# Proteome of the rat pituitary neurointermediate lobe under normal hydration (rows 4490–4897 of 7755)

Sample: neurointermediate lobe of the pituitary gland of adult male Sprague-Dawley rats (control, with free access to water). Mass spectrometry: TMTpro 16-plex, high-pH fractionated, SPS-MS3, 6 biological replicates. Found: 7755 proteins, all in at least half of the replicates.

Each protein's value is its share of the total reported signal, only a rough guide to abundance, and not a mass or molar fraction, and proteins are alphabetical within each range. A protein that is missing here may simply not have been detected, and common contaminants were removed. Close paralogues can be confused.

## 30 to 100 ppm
• A4D0F6 – ESCRT-II complex subunit VPS25
• Aaas – Achalasia, adrenocortical insufficiency, alacrimia (Allgrove, triple-A) (Predicted), isoform CRA_a
• Aagab – Alpha- and gamma-adaptin-binding protein p34
• Aar2 – AAR2 splicing factor homolog
• Abhd1 – Protein ABHD1
• Abhd17a – Alpha/beta hydrolase domain-containing protein 17A
• Ablim2 – Actin-binding LIM protein 2
• Acyp2 – Acylphosphatase-2
• Adcy5 – Adenylate cyclase type 5
• Adgrg1 – Adhesion G-protein coupled receptor G1
• Adipoq – Adiponectin, C1Q and collagen domain-containing
• Afg3l1 – AFG3(ATPase family gene 3)-like 1 (S. cerevisiae)
• Ago3 – Protein argonaute-3
• Agpat3 – 1-acylglycerol-3-phosphate O-acyltransferase 3
• Aida – Axin interactor, dorsalization-associated
• Ampd3 – AMP deaminase
• Anapc7 – Anaphase promoting complex subunit 7 (Predicted)
• Apbb1ip – Amyloid beta (A4) protein-binding, family B, member 1 interacting protein
• Aqp4 – Aquaporin-4
• Arhgef16 – LOC687105 protein
• Arpc5l – Actin-related protein 2/3 complex subunit 5-like protein
• Ascc2 – Activating signal cointegrator 1 complex subunit 2
• Atp5d – ATP synthase F1 subunit delta
• Atp5mk – ATP synthase F(0) complex subunit k, mitochondrial
• Atp5mpl – ATP synthase subunit ATP5MPL, mitochondrial
• Atpaf2 – ATP synthase mitochondrial F1 complex assembly factor 2
• Atrn – Attractin
• Aup1 – Lipid droplet-regulating VLDL assembly factor AUP1
• Babam2 – BRISC and BRCA1-A complex member 2
• Bcl10 – B-cell lymphoma/leukemia 10
• Bdh1 – D-beta-hydroxybutyrate dehydrogenase, mitochondrial
• Bod1l1 – Biorientation of chromosomes in cell division 1-like 1
• C1galt1c1 – C1GALT1-specific chaperone 1
• C4b – C4a anaphylatoxin
• C8g – Complement C8 gamma chain
• Ca3 – Carbonic anhydrase 3
• Cacnb4 – Voltage-dependent L-type calcium channel subunit beta-4
• Cars2 – Cysteinyl-tRNA synthetase
• Cbl – E3 ubiquitin-protein ligase CBL
• Cc2d2a – Coiled-coil and C2 domain-containing 2A
• Ccdc115 – Coiled-coil domain-containing 115
• Ccdc92 – Coiled-coil domain-containing 92
• Cd63 – CD63 antigen
• Cdcp1 – CUB domain containing protein 1 (Predicted)
• Cdipt – CDP-diacylglycerol--inositol 3-phosphatidyltransferase
• Cdk18 – PCTAIRE-motif protein kinase 3
• Cfap418 – Cilia- and flagella-associated protein 418
• Cggbp1 – CGG triplet repeat binding protein 1 (Predicted)
• Chd5 – DNA helicase
• Chm – Rab proteins geranylgeranyltransferase component A
• Chmp2b – Charged multivesicular body protein 2B
• Ckm – Creatine kinase
• Clptm1 – CLPTM1 regulator of GABA type A receptor forward-trafficking
• Clptm1l – CLPTM1-like
• Clta – Clathrin light chain
• Cnot2 – CCR4-NOT transcription complex, subunit 2
• Cnpy2 – Canopy 2 homolog (Zebrafish)
• Cobra1 – Negative elongation factor complex member B
• Cog6 – Conserved oligomeric Golgi complex subunit 6
• Cops7b – COP9 (Constitutive photomorphogenic) homolog, subunit 7b (Arabidopsis thaliana) (Predicted), isoform CRA_b
• Cops8 – COP9 signalosome complex subunit 8
• Cox14 – Cytochrome c oxidase assembly protein COX14
• Cox20 – Cytochrome c oxidase assembly protein COX20, mitochondrial
• Cox7a2l2 – Cox7a2 protein
• Cpb2 – Carboxypeptidase B2
• Cpn2 – Uncharacterized protein
• Csnk1g3 – Casein kinase I isoform gamma-3
• Cwc27 – Spliceosome-associated protein CWC27 homolog
• Cys1 – Cystin 1
• cytb – Cytochrome b
• Daglb – Diacylglycerol lipase-beta
• Dda1 – DET1- and DDB1-associated protein 1
• Ddrgk1 – DDRGK domain-containing protein 1
• Ddx24 – RNA helicase
• Ddx47 – RNA helicase
• Dhodh – Dihydroorotate dehydrogenase (quinone), mitochondrial
• Diaph2 – Diaphanous-related formin 2
• Diras1 – DIRAS family GTPase 1
• Dlk1 – Protein delta homolog 1
• Dmwd – DM1 locus, WD repeat-containing
• Dnaaf2 – Protein kintoun
• Dnajc16 – DnaJ homolog subfamily C member 16
• Dock6 – Dedicator of cytokinesis 6
• Dpy19l4 – Dpy-19-like 4
• Efemp2 – EGF-containing fibulin extracellular matrix protein 2
• Eif2b1 – Translation initiation factor eIF-2B subunit alpha
• Elavl2 – ELAV-like protein
• Emg1 – EMG1 N1-specific pseudouridine methyltransferase
• Emsy – EMSY transcriptional repressor, BRCA2-interacting
• Ensa – Alpha-endosulfine
• Entpd4 – Ectonucleoside triphosphate diphosphohydrolase 4
• Erich3 – Glutamate-rich 3
• Espn – Espin
• Exosc4 – Exosome component 4
• F1MAS3 – DNA-directed RNA polymerases I, II, and III subunit RPABC5
• Fam118b – Protein FAM118B
• Fam125b – Multivesicular body subunit 12B
• Fam172a – Family with sequence similarity 172, member A
• Fam184a – Family with sequence similarity 184, member A
• Fam18b2 – Golgi apparatus membrane protein TVP23 homolog
• Fam63b – Ubiquitin carboxyl-terminal hydrolase
• Fars2 – Phenylalanine--tRNA ligase, mitochondrial
• Fert2 – Tyrosine-protein kinase
• Fgf2b – Fibroblast growth factor 1, isoform CRA_b
• Fmo3 – Flavin-containing monooxygenase 3
• Foxk1 – Forkhead box K1
• Fxyd7 – FXYD domain-containing ion transport regulator 7
• Fyttd1 – UAP56-interacting factor
• Gabpa – GA repeat binding protein, alpha (Predicted)
• Galnt10 – Polypeptide N-acetylgalactosaminyltransferase 10
• Galnt7 – N-acetylgalactosaminyltransferase 7
• Gcc1 – GRIP and coiled-coil domain-containing 1
• Gemin5 – Gem (nuclear organelle)-associated protein 5
• Ggh – Gamma-glutamyl hydrolase
• Gigyf2 – GRB10-interacting GYF protein 2
• Gimap8 – GTPase IMAP family member 8
• Git2 – ARF GTPase-activating protein GIT2
• Gkap1 – G kinase-anchoring protein 1
• Gne – Bifunctional UDP-N-acetylglucosamine 2-epimerase/N-acetylmannosamine kinase
• Golga7 – Golgin subfamily A member 7
• Gpaa1 – Glycosylphosphatidylinositol anchor attachment 1
• Gpatch8 – G patch domain-containing 8
• Gpd1 – Glycerol-3-phosphate dehydrogenase [NAD(+)], cytoplasmic
• Gpx7 – Glutathione peroxidase
• Grid2 – Glutamate receptor ionotropic, delta-2
• Grsf1 – G-rich RNA sequence-binding factor 1
• Gsdme – Gasdermin E
• Gtf2b – Transcription initiation factor IIB
• Gtf2e1 – Transcription initiation factor IIE subunit alpha
• Gtf3c2 – General transcription factor IIIC, polypeptide 2, beta
• Gxylt1 – Glt8d3 protein
• Hdac8 – Histone deacetylase 8
• Hfe – Hereditary hemochromatosis protein homolog
• Hk2 – Hexokinase-2
• Homer1 – Homer protein homolog 1
• Hsd11b1 – 11-beta-hydroxysteroid dehydrogenase 1
• Hspbap1 – HSPB1-associated protein 1
• Igbp1 – Immunoglobulin-binding protein 1
• Inpp5k – Inositol-polyphosphate 5-phosphatase
• Irf2bp2 – Interferon regulatory factor 2-binding protein 2
• Irgq – Immunity-related GTPase Q
• Islr – Immunoglobulin superfamily-containing leucine-rich repeat
• Itga5 – Integrin alpha 5 (Mapped)
• Itpkb – Inositol-trisphosphate 3-kinase B
• Kbtbd2 – Kelch repeat and BTB (POZ) domain containing 2 (Predicted), isoform CRA_a
• Kcnd3 – Potassium voltage-gated channel subfamily D member 3
• Kdm3b – Lysine demethylase 3B
• Kif3c – Kinesin-like protein KIF3C
• Kmt2b – [Histone H3]-lysine(4) N-trimethyltransferase
• Kti12 – Protein KTI12 homolog
• Kyat3 – Kynurenine--oxoglutarate transaminase 3
• L3hypdh – Trans-3-hydroxy-L-proline dehydratase
• Lamtor3 – Ragulator complex protein LAMTOR3
• Lbh – Protein LBH
• Ldb1 – Ldb1 protein
• Lemd2 – LEM domain containing 2
• Leng8 – Leukocyte receptor cluster member 8
• Limd2 – LIM domain-containing protein 2
• Lingo1 – Leucine rich repeat neuronal 6A, isoform CRA_a
• Lipa – Lysosomal acid lipase/cholesteryl ester hydrolase
• LOC100366237 – Prefoldin subunit 4
• LOC100909510 – tRNA-splicing endonuclease subunit Sen34
• LOC100910839 – Leucine zipper protein 2
• LOC100911324 – CD34 antigen (Predicted)
• LOC100911589 – Copper chaperone for superoxide dismutase
• LOC100912012 – C-type lectin domain family 3, member B
• LOC100912203 – Carbonyl reductase
• LOC102548693 – Zinc finger protein 28
• LOC103690035 – Receptor protein serine/threonine kinase
• LOC361985 – LOC361985 protein
• LOC497673 – Frizzled-2
• LOC679127 – Ribosomal RNA-processing 12 homolog
• LOC679930 – C-X9-C motif-containing 4
• LOC688318 – LOC688318 protein
• LOC688400 – EGF-like repeats and discoidin domains 3
• Lsm12 – LSM12 homolog
• Lsp1 – Lymphocyte specific 1, isoform CRA_a
• Lsr – Lipolysis-stimulated lipoprotein receptor
• Lurap1 – Leucine rich adaptor protein 1
• M0RA79 – Ig-like domain-containing protein
• Magt1 – Dolichyl-diphosphooligosaccharide--protein glycosyltransferase subunit MAGT1
• Man1c1 – alpha-1,2-Mannosidase
• Man2a1 – Alpha-mannosidase 2
• Map4k5 – Mitogen-activated protein kinase kinase kinase kinase 5
• Mapk10 – Mitogen-activated protein kinase
• Mapk8 – Mitogen-activated protein kinase
• Mapkapk2 – Non-specific serine/threonine protein kinase
• Matn2 – Matrilin 2
• Mbd2 – Mbd2 protein
• Metap1d – Methionine aminopeptidase
• Mfsd10 – Major facilitator superfamily domain-containing 10
• Mfsd6 – Major facilitator superfamily domain-containing 6
• Mgst1 – Microsomal glutathione S-transferase 1
• Mid1 – E3 ubiquitin-protein ligase Midline-1
• Mif – Macrophage migration inhibitory factor
• Mob2 – MOB kinase activator 2
• Morf4l2 – Mortality factor 4-like protein 2
• Mpp7 – MAGUK p55 subfamily member 7
• Mre11a – Double-strand break repair protein
• Mrpl43 – Mitochondrial ribosomal protein L43
• Mrps15 – Small ribosomal subunit protein uS15m
• Mrps26 – Small ribosomal subunit protein mS26
• Mrps34 – Mitochondrial ribosomal protein S34
• Mt-nd1 – NADH-ubiquinone oxidoreductase chain 1
• Mvd – Diphosphomevalonate decarboxylase
• Mycbp – Myc-binding protein
• Myd88 – Myeloid differentiation primary response protein MyD88
• Naa30 – N(alpha)-acetyltransferase 30, NatC catalytic subunit
• Nars2 – Asparaginyl-tRNA synthetase 2, mitochondrial
• Ncbp2 – Nuclear cap-binding protein subunit 2
• ND2 – NADH-ubiquinone oxidoreductase chain 2
• Ndufaf4 – NADH dehydrogenase [ubiquinone] 1 alpha subcomplex assembly factor 4
• Ndufb6 – Complex I-B17
• Nf2 – Merlin
• Nfix – Nuclear factor 1
• Nfu1 – NFU1 iron-sulfur cluster scaffold homolog, mitochondrial
• Nfxl1 – Nuclear transcription factor, X-box-binding-like 1
• Nktr – Natural killer cell triggering receptor
• Noc2l – Nucleolar complex protein 2 homolog
• Nog – Noggin
• Nol3 – Nucleolar protein 3
• Nol6 – Nucleolar protein 6
• Nol7 – Nucleolar protein 7
• Nop10 – Nucleolar protein 10
• Nr2c2 – Nuclear receptor subfamily 2 group C member 2
• Nrbp – Nuclear receptor binding protein
• Nt5dc1 – 5'-nucleotidase domain containing 1 (Predicted), isoform CRA_a
• Nudcd3 – Nudcd3 protein
• Nup35 – Nucleoporin NUP35
• Obfc1 – CST complex subunit STN1
• Omg – Oligodendrocyte-myelin glycoprotein
• Osbp2 – Oxysterol-binding protein
• Pacsin3 – Protein kinase C and casein kinase substrate in neurons 3
• Pak3 – Serine/threonine-protein kinase PAK 3
• Parg – Poly(ADP-ribose) glycohydrolase
• Pcbp3 – Poly(rC)-binding protein 3
• Pdcl – Phosducin-like protein
• Pde12 – 2',5'-phosphodiesterase 12
• Pde8a – Phosphodiesterase
• Pdk2 – [Pyruvate dehydrogenase (acetyl-transferring)] kinase isozyme 2, mitochondrial
• Pdlim7 – PDZ and LIM domain protein 7
• Pdzd11 – PDZ domain containing 11 (Predicted), isoform CRA_a
• Pdzd8 – PDZ domain containing 8 (Predicted)
• Pecam1 – Platelet endothelial cell adhesion molecule
• Pgrmc2 – Membrane-associated progesterone receptor component 2
• Phf10 – PHD finger protein 10
• Pithd1 – PITH domain-containing 1
• Pkd2 – Polycystin 2, transient receptor potential cation channel
• Pkia – cAMP-dependent protein kinase inhibitor alpha
• Plcb3 – 1-phosphatidylinositol 4,5-bisphosphate phosphodiesterase
• Plek – Pleckstrin
• Plekha1 – Pleckstrin homology domain-containing A1
• Plekha7 – Pleckstrin homology domain-containing A7
• Plekhb2 – Pleckstrin homology domain containing, family B (Evectins) member 2 (Predicted), isoform CRA_b
• Plp2 – Proteolipid protein 2
• Plrg1 – Pleiotropic regulator 1
• Plscr3 – Phospholipid scramblase 3
• Pmvk – Phosphomevalonate kinase
• Polr2e – DNA-directed RNA polymerases I, II, and III subunit RPABC1
• Polr2g – DNA-directed RNA polymerase II subunit RPB7
• Polr3c – DNA-directed RNA polymerase III subunit RPC3
• Ppil2 – RING-type E3 ubiquitin transferase
• Ppip5k1 – Inositol hexakisphosphate and diphosphoinositol-pentakisphosphate kinase
• Ppp1r12b – Protein phosphatase 1 regulatory subunit
• Ppp4r2 – Protein phosphatase 4, regulatory subunit 2
• Pqbp1 – Polyglutamine-binding protein 1
• Prkab2 – 5'-AMP-activated protein kinase subunit beta-2
• Prmt2 – HMT1 hnRNP methyltransferase-like 1 (S. cerevisiae), isoform CRA_c
• Pros1 – Vitamin K-dependent protein S
• Prpf18 – Pre-mRNA-splicing factor 18
• Prpf39 – Pre-mRNA-processing factor 39
• Psmb6 – Proteasome subunit beta type-6
• Psmg1 – Proteasome assembly chaperone 1
• Ptdss1 – L-serine-phosphatidylethanolamine phosphatidyltransferase
• Pter – N-acetyltaurine hydrolase
• Ptgis – Prostacyclin synthase
• Ptpn2 – Tyrosine-protein phosphatase non-receptor type 2
• Pvrl2 – Nectin cell adhesion molecule 2
• Pwp1 – PWP1 homolog, endonuclein
• Pxylp1 – 2-phosphoxylose phosphatase 1
• Qtrt1 – Queuine tRNA-ribosyltransferase catalytic subunit 1
• R3hdm1 – R3H domain-containing 1
• Rab4b – Ras-related protein Rab-4B
• Ranbp9 – RAN-binding protein 9
• Rapgef6 – Rap guanine nucleotide exchange factor (GEF) 6 (Predicted), isoform CRA_a
• Rasa3 – Ras GTPase-activating protein 3
• Rbm45 – Developmentally regulated RNA-binding protein 1
• Reep1 – Receptor expression-enhancing protein
• Rflnb – Refilin-B
• Rfx1 – Regulatory factor X, 1 (Influences HLA class II expression) (Predicted)
• RGD1305455 – Microtubule associated protein 11
• RGD1308134 – RCG33221, isoform CRA_c
• RGD1308299 – O-acyl-ADP-ribose deacylase 1
• RGD1308908 – Integrator complex subunit 1-like
• RGD1309079 – Divergent protein kinase domain 2A
• RGD1310592 – Integrator complex subunit 8
• RGD1310819 – DUF4592 domain-containing protein
• RGD1562952 – Erbb2-interacting protein
• RGD1562987 – UPF0729 protein C18orf32 homolog
• Rif1 – Replication timing regulatory factor 1
• Ring1 – E3 ubiquitin-protein ligase RING1
• Rogdi – Protein rogdi homolog
• Rpap1 – RNA polymerase II-associated protein 1
• Rrp36 – Ribosomal RNA-processing 36
• Rtn3 – Reticulon-3
• S100a10 – Protein S100-A10
• S100a13 – S100 calcium-binding protein A13
• S100a16 – S100 calcium binding protein A16 (Predicted), isoform CRA_a
• Sap18 – Histone deacetylase complex subunit SAP18
• Sar1b – Small COPII coat GTPase SAR1B
• Sdhc – Succinate dehydrogenase cytochrome b560 subunit, mitochondrial
• Sec14l2 – SEC14-like 2 (S. cerevisiae)
• Sel1l3 – SEL1L family member 3
• Sema4c – Sema domain, immunoglobulin domain (Ig), transmembrane domain (TM) and short cytoplasmic domain, (Semaphorin) 4C (Predicted)
• Setd7 – Histone-lysine N-methyltransferase SETD7
• Shank3 – SH3 and multiple ankyrin repeat domains protein 3
• Shroom3 – Shroom family member 3
• Slc17a5 – Sialin
• Slc23a2 – Solute carrier family 23 member 2
• Slc25a25 – Mitochondrial adenyl nucleotide antiporter SLC25A25
• Slc25a51 – Mitochondrial nicotinamide adenine dinucleotide transporter SLC25A51
• Slc39a7 – Zinc transporter SLC39A7
• Slc43a1 – Solute carrier family 43 member 1
• Slc44a1 – CDW92 antigen, isoform CRA_b
• Slc4a8 – Electroneutral sodium bicarbonate exchanger 1
• Slc5a6 – Sodium-dependent multivitamin transporter
• Slfn5 – Schlafen family member 5
• Smarcad1 – SWI/SNF-related matrix-associated actin-dependent regulator of chromatin subfamily A containing DEAD/H box 1
• Smpd2 – Sphingomyelin phosphodiesterase 2
• Snapin – SNARE-associated protein Snapin
• Snrpc – U1 small nuclear ribonucleoprotein C
• Snrpel1 – Small nuclear ribonucleoprotein E
• Snta1 – Snta1 protein
• Snx29 – Sorting nexin 29
• Spcs3 – Signal peptidase complex subunit 3
• Spg21 – Maspardin
• Spire1 – Spire homolog 1 (Drosophila) (Predicted), isoform CRA_b
• Spock3 – SPARC/osteonectin, cwcv and kazal-like domains proteoglycan 3
• Srgap1 – SLIT-ROBO Rho GTPase-activating protein 1
• Ssu72 – RNA polymerase II subunit A C-terminal domain phosphatase SSU72
• Stau1 – Staufen double-stranded RNA-binding protein 1
• Stk10 – Non-specific serine/threonine protein kinase
• Stk11 – Serine/threonine-protein kinase STK11
• Stk4 – Non-specific serine/threonine protein kinase
• Stmn2 – Stathmin-2
• Stx4 – Syntaxin-4
• Sugct – Succinyl-CoA:glutarate CoA-transferase
• Suox – Sulfite oxidase, mitochondrial
• Tbc1d5 – TBC1 domain family, member 5
• Tbcc – Tubulin-folding cofactor C
• Tbck – TBC1 domain-containing kinase
• Tcf25 – Transcription factor 25
• Tep1 – Telomerase protein component 1
• Terf2 – Terf2 protein
• Tgfb2 – Transforming growth factor beta
• Tgfb3 – Transforming growth factor beta-3 proprotein
• Them4 – Acyl-coenzyme A thioesterase THEM4
• Thg1l – Probable tRNA(His) guanylyltransferase
• Thtpa – Thiamine-triphosphatase
• Timm21 – Mitochondrial import inner membrane translocase subunit Tim21
• Timm8a – Mitochondrial import inner membrane translocase subunit Tim8 A
• Tm9sf1 – Transmembrane 9 superfamily member 1
• Tmed3 – Transmembrane emp24 domain-containing protein 3
• Tmed5 – Transmembrane emp24 domain-containing protein 5
• Tmeff2 – Transmembrane protein with EGF-like and two follistatin-like domains 2
• Tmem120a – Transmembrane protein 120A
• Tmem126a – Transmembrane protein 126A
• Tmem132e – Transmembrane protein 132E
• Tmem176b – Transmembrane protein 176B
• Tom1 – Target of myb1 homolog (Chicken)
• Tomm20 – Mitochondrial import receptor subunit TOM20 homolog
• Tor2a – Torsin-2A
• Tpst1 – Protein-tyrosine sulfotransferase 1
• Trappc1 – Trafficking protein particle complex subunit 1
• Trh – Pro-thyrotropin-releasing hormone
• Trim36 – Tripartite motif protein 36 (Predicted)
• Tspan13 – Tetraspanin-13
• Tspan3 – Tetraspanin
• Ttc39a – Tetratricopeptide repeat protein 39A
• Ttc9 – Similar to mKIAA0227 protein (Predicted), isoform CRA_b
• Ttyh3 – Protein tweety homolog
• Txndc9 – Txndc9 protein
• Ubash3b – Ubiquitin-associated and SH3 domain-containing, B
• Ubr3 – E3 ubiquitin-protein ligase
• Ubr5 – E3 ubiquitin-protein ligase UBR5
• Unc80 – Unc-80 homolog, NALCN channel complex subunit
• Use1 – USE1-like protein
• Utp14a – UTP14A small subunit processome component
• Utp3 – Something about silencing protein 10
• Vcan – Versican core protein
• Vstm2a – V-set and transmembrane domain-containing 2A
• Wac – WW domain-containing adaptor with coiled-coil
• Wasf3 – Wiskott-Aldrich syndrome protein family member
• Wdr18 – WD repeat-containing protein 18
• Wdr26 – WD repeat-containing protein 26
• Wdr3 – WD repeat domain 3
• Xaf1 – XIAP-associated factor 1
• Xiap – E3 ubiquitin-protein ligase XIAP
• Xpnpep3 – RCG59854, isoform CRA_b
• Yif1b – Protein YIF1B
• Zc3h14 – Zinc finger CCCH domain-containing protein 14
• Zc3hc1 – Zc3hc1 protein
• Zcchc8 – TRAMP-like complex RNA-binding factor ZCCHC8
• Zfp207 – RCG33491, isoform CRA_b
• Zfp330 – Nucleolar autoantigen 36
• Zfp706 – Zinc finger protein 706
• Zfx – Zinc finger protein X-linked
• Zmym4 – Zinc finger MYM-type-containing 4